Homo sapiens PTK2B Protein-tyrosine kinase 2-beta [Q14289] (entries 1 to 206 of 412)

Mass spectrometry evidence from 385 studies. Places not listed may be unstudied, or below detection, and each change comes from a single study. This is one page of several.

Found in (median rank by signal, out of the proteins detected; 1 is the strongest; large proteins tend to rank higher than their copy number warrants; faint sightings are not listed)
THP-1 macrophages (Homo sapiens with Vaccinia virus): #270 of 7200 (1 study)
iPSC-derived retinal pigment epithelium: #430 of 7600 (1 study)
MUTZ-3 cells: #350 of 4200 (1 study)
CA1 region of hippocampus: #410 of 5300 (1 study)
NCI-H929 cells: #520 of 8500 (1 study)
tumor interstitial fluid: #310 of 2200 (1 study)
prefrontal cortex: #650 of 8500 (1 study)
dentate gyrus: #530 of 4900 (1 study)
OCI-AML2 cells: #590 of 5200 (2 studies, 490 to 680)
bone marrow plasma cells: #580 of 4900 (2 studies, 290 to 870)
OCI-AML5 cells: #640 of 5900 (1 study)
RC-K8 cells: #760 of 7800 (1 study)
OCI-AML3 cells: #570 of 4300 (3 studies, 470 to 1600)
lymphoblastoid cells: #530 of 3600 (2 studies, 440 to 620)
JJN-3 cells: #820 of 8400 (1 study)
low-density neutrophils: #510 of 3200 (1 study)
CD4+CCR6+ T cells: #660 of 5000 (1 study)
OCI-Ly1 cells: #860 of 7900 (1 study)
RS4;11 cells: #740 of 5800 (1 study)
perirhinal cortex: #690 of 4900 (1 study)
premotor cortex: #620 of 3700 (1 study)
retinal pigment epithelium: #880 of 7100 (1 study)
hippocampus: #680 of 4100 (4 studies, 400 to 950)
SIG-M5 cells: #810 of 5800 (1 study)
THP-1 cells (Homo sapiens with Mycobacterium marinum): #590 of 3100 (1 study)
peripheral blood mononuclear cells: #840 of 5900 (5 studies, 350 to 2100)
HaCaT cells (Homo sapiens with Human alphaherpesvirus 1): #860 of 5800 (1 study)
MM.1S cells: #850 of 5600 (8 studies, middle half 640 to 1100)
cultured breast cell line: #940 of 6900 (1 study)
KBM-7 cells: #990 of 7500 (1 study)
U1 cells (Homo sapiens with Human immunodeficiency virus 1): #920 of 6400 (1 study)
entorhinal cortex: #820 of 4800 (1 study)
EOL-1 cells: #1000 of 5900 (1 study)
B cells: #740 of 2900 (3 studies, 350 to 1600)
ML-2 cells: #1100 of 5800 (1 study)
LNCaP AI cells: #1200 of 6700 (1 study)
blood neutrophils: #870 of 3500 (10 studies, middle half 680 to 1000)
white matter: #900 of 3600 (3 studies, 590 to 1700)
Burkitt lymphoma tumor: #1100 of 4900 (1 study)
THP-1 cells (Homo sapiens with Semliki Forest virus): #1100 of 4900 (1 study)
naive T cells: #1100 of 5400 (1 study)
MM6 cells: #1200 of 5900 (1 study)
Mono-Mac-6 cells: #1200 of 6000 (1 study)
Kasumi-1 cells: #1000 of 4500 (3 studies, 1000 to 1400)
CD4+ T cells: #1400 of 7700 (3 studies, 1100 to 4800)
memory T cells: #1200 of 5500 (1 study)
AML cells: #1200 of 5800 (4 studies, 660 to 2700)
temporal cortex: #1100 of 4800 (2 studies, 1100 to 1200)
SEM cells: #1500 of 8100 (1 study)
naive B cells: #940 of 3300 (2 studies, 860 to 1000)
U937 cells: #1300 of 5800 (5 studies, 510 to 2000)
thymus: #940 of 3100 (1 study)
SD-1 cells: #1300 of 5700 (1 study)
KG-1a cells: #1300 of 6000 (1 study)
CD34+ hematopoietic stem/progenitor cells: #1400 of 7000 (1 study)
PL-21 cells: #1300 of 5700 (1 study)
PLB-985 cells: #1400 of 5900 (1 study)
MOLM-13 cells: #1400 of 5800 (3 studies, 1000 to 3700)
blood platelets: #1000 of 3200 (3 studies, 460 to 1100)
monocytes: #970 of 2900 (4 studies, 600 to 1200)
ME-1 cells: #1400 of 5800 (1 study)
OPM-2 cells: #1600 of 8100 (1 study)
epidermis: #940 of 2600 (1 study)
SKM-1 cells: #1400 of 6000 (1 study)
AsPC-1 cells: #1500 of 6700 (1 study)
monocytes (Homo sapiens with Zika virus): #990 of 2800 (1 study)
THP-1 macrophages: #1300 of 4800 (9 studies, middle half 380 to 2100)
melanoma: #1600 of 7300 (1 study)
cerebellum: #1100 of 3500 (4 studies, 520 to 2600)
pleura: #1400 of 5500 (1 study)
gastric tumor tissue immune cells: #780 of 1600 (1 study)
mature monocyte-derived dendritic cells: #1200 of 3800 (1 study)
CD3+ T cells: #1100 of 3100 (1 study)
conventional CD4+ T cells: #1100 of 3000 (1 study)
CD8+ T cells: #990 of 2400 (2 studies, 910 to 1100)
skeletal muscle fibers: #1000 of 2400 (1 study)
T2 cells: #1400 of 4700 (1 study)
THP-1 cells: #1400 of 4600 (18 studies, middle half 980 to 2100)
nasal mucosa: #1300 of 4000 (1 study)
middle temporal gyrus: #1200 of 3200 (1 study)
urothelial cells (Homo sapiens with BK polyomavirus): #1900 of 7500 (1 study)
regulatory T cells: #1200 of 3100 (1 study)
urothelial cells: #1900 of 7500 (1 study)
cerebral cortex: #1600 of 5500 (5 studies, 1000 to 2000)
peripheral blood AML blasts: #1600 of 5500 (1 study)
mature monocyte-derived dendritic cells (Homo sapiens with human herpesvirus 1): #1400 of 3800 (1 study)
sensorimotor cortex: #1300 of 3200 (1 study)
HPAC cells: #1800 of 6100 (1 study)
sputum: #1100 of 2200 (2 studies, 1000 to 1100)
umbilical cord blood: #1100 of 2200 (1 study)
peripheral blood leukemia cells: #1700 of 5600 (3 studies, 1600 to 2400)
dorsolateral prefrontal cortex: #1200 of 2800 (1 study)
blood serum: #840 of 1300 (1 study)
AML blasts: #1800 of 5800 (2 studies, 1600 to 1900)
diffuse intrinsic pontine glioma cells: #1400 of 3800 (1 study)
MV4-11 cells: #1900 of 6300 (6 studies, 1100 to 3500)
iPSC-derived microglia: #1900 of 6700 (2 studies, 420 to 3500)
mesenchymal stem cells: #2100 of 7500 (1 study)
BT-549 cells: #2100 of 7500 (1 study)
KMS-34 cells: #1600 of 4700 (1 study)
vertebra bone marrow: #1800 of 5400 (1 study)
activated CD4+ T cells: #1400 of 3400 (1 study)
gingival crevicular fluid (Homo sapiens with microbial community): #1200 of 2500 (1 study)
pericytes: #2000 of 6500 (1 study)
pelvis bone marrow: #1800 of 5500 (1 study)
induced regulatory T cells: #1500 of 3500 (1 study)
platelets: #1500 of 3500 (4 studies, 930 to 2100)
NB4 cells: #1700 of 4900 (2 studies, 1300 to 2100)
temporal lobe: #1500 of 3800 (1 study)
monocyte-derived mature dendritic cells: #1600 of 3900 (1 study)
Ramos cells: #1900 of 5500 (4 studies, 1700 to 2300)
pericytes (Homo sapiens with Human immunodeficiency virus 1 with Severe acute respiratory syndrome coronavirus 2): #2100 of 6500 (1 study)
brain: #1800 of 4700 (5 studies, 1300 to 4000)
pericytes (Homo sapiens with Severe acute respiratory syndrome coronavirus 2): #2100 of 6500 (1 study)
tonsil: #1800 of 5000 (1 study)
mature monocyte-derived dendritic cells (Homo sapiens with human herpesvirus 2): #1600 of 3800 (1 study)
CD8+ CAR-T cells: #2100 of 6400 (1 study)
CD8+ T cell clones: #1400 of 2800 (1 study)
monocyte-derived mature dendritic cells (Homo sapiens with Human alphaherpesvirus 1): #1700 of 3900 (1 study)
amygdala: #1100 of 1700 (1 study)
neutrophils: #1500 of 2900 (5 studies, 410 to 1700)
OKF6/TERT1 cells: #1800 of 4100 (1 study)
parietal cortex: #1700 of 3700 (1 study)
frontal cortex: #1700 of 3900 (4 studies, 720 to 2900)
olfactory bulb: #1500 of 2700 (1 study)
UT-7 cells: #2200 of 5900 (1 study)
monocyte-derived mature dendritic cells (Homo sapiens with Human alphaherpesvirus 2): #1800 of 3900 (1 study)
MDA-MB-231 cells: #2600 of 7900 (4 studies, 1900 to 6000)
macrophages: #1700 of 3600 (2 studies, 1600 to 1900)
chronic lymphocytic leukemia cells: #1800 of 3800 (3 studies, 1400 to 2400)
skull bone marrow: #2000 of 4300 (1 study)
leukemic stem/progenitor cells: #2700 of 7800 (1 study)
lung tumor: #2300 of 5900 (2 studies, 2100 to 2500)
circulating osteoprogenitor cells: #1600 of 2900 (1 study)
vertebra: #2300 of 5700 (1 study)
OE33 cells: #2300 of 5500 (1 study)
MOLT-4 cells: #2400 of 6100 (1 study)
organotypic epidermis: #2500 of 6700 (1 study)
KG-1 cells: #2400 of 6000 (1 study)
MOLT-16 cells: #1800 of 3400 (1 study)
pelvis: #2300 of 5400 (1 study)
HaCaT cells: #2600 of 7100 (4 studies, 850 to 5200)
meninges: #1600 of 2400 (1 study)
Purkinje cells: #1900 of 3400 (1 study)
colon: #2400 of 5800 (2 studies, 1000 to 3900)
SW1990 cells: #2700 of 7000 (1 study)
kidney: #1700 of 2900 (1 study)
SCC13 cells: #2100 of 4400 (1 study)
ileum: #2000 of 3500 (1 study)
LNCaP cells: #2600 of 6300 (5 studies, 2000 to 4500)
T cells: #2100 of 4200 (4 studies, 1900 to 2900)
intestinal organoid monolayers (Homo sapiens with microbial community): #2700 of 6300 (1 study)
microglia: #2800 of 7200 (1 study)
monocyte-derived macrophages: #2500 of 5700 (6 studies, 1700 to 2900)
OECM-1 cells: #2700 of 6700 (1 study)
HSB-2 cells: #1900 of 3300 (1 study)
intermediate monocytes: #2200 of 4100 (1 study)
SET-2 cells: #2600 of 5900 (1 study)
prostate tumor orthograft (Homo sapiens with Mus musculus): #1700 of 2700 (1 study)
cultured cancer cells: #3100 of 8300 (1 study)
MCF10A cells: #2900 of 7300 (4 studies, 1600 to 4200)
HL-60 cells: #2600 of 5700 (3 studies, 2100 to 2600)
synovial fibroblasts: #2600 of 6000 (1 study)
mesangial cells: #2800 of 6800 (1 study)
iPSC-derived macrophages: #2500 of 5300 (3 studies, 2300 to 2900)
CD34+ bone marrow cells: #2200 of 4100 (1 study)
LS1034 cells: #3100 of 7900 (1 study)
substantia nigra: #2500 of 5000 (2 studies, 1700 to 3200)
patient-derived tumoroids: #2800 of 6600 (1 study)
sperm: #2900 of 6800 (2 studies, 1800 to 4000)
bone marrow mesenchymal stromal cells: #2700 of 5800 (1 study)
skull: #2300 of 4200 (2 studies, 1900 to 2600)
T-ALL cells: #3100 of 7500 (1 study)
peripheral blood leukocytes: #2300 of 4100 (1 study)
bronchoalveolar lavage fluid: #2400 of 4600 (1 study)
LOUCY cells: #2200 of 3600 (1 study)
skin-derived mast cells: #2300 of 4100 (1 study)
lung: #3400 of 8800 (3 studies, 2900 to 3900)
mobilized peripheral blood CD34+ cells: #3300 of 8300 (1 study)
ALL-SIL cells: #2100 of 3300 (1 study)
K562 cells: #3100 of 6900 (16 studies, middle half 2500 to 4200)
glioblastoma tumor: #2100 of 3100 (1 study)
A431 cells: #3000 of 6200 (2 studies, 2800 to 3100)
LP-1 cells: #3400 of 8100 (1 study)
P12-ICHIKAWA cells: #2200 of 3300 (1 study)
hippocampal graft (Homo sapiens with Mus musculus): #3300 of 7600 (1 study)
HFFF-TERT fibroblasts (Homo sapiens with Human betaherpesvirus 5): #3400 of 7800 (1 study)
VCaP cells: #3000 of 6300 (2 studies, 2200 to 3800)
occipital cortex: #2400 of 3800 (1 study)
motor cortex: #2100 of 3000 (1 study)
HPAF-II cells: #2700 of 4900 (1 study)
colon mucosa: #2500 of 4200 (1 study)
bronchial epithelial cells (Homo sapiens with Severe acute respiratory syndrome coronavirus 2): #2900 of 5400 (1 study)
CCRF-CEM cells: #2400 of 3600 (1 study)
HMy2.C1R cells: #3500 of 7700 (1 study)
pancreatic tumor: #3600 of 8200 (2 studies, 2800 to 4400)
head and neck squamous cell carcinoma tumor: #3800 of 9200 (1 study)
kidney tubular epithelial cells: #3900 of 9200 (1 study)
KCNR cells: #3800 of 8700 (1 study)
22Rv1 cells: #3200 of 6000 (5 studies, 1000 to 3600)
Capan-2 cells: #2900 of 4900 (1 study)
jejunal enterocytes: #3300 of 6200 (1 study)
NCI-H1568 cells: #3500 of 7200 (1 study)
SNU-C5 cells (Homo sapiens with Escherichia coli): #4000 of 9100 (1 study)
renal proximal tubular epithelial cells: #3700 of 7500 (1 study)
SNU-C5 cells: #3800 of 8000 (1 study)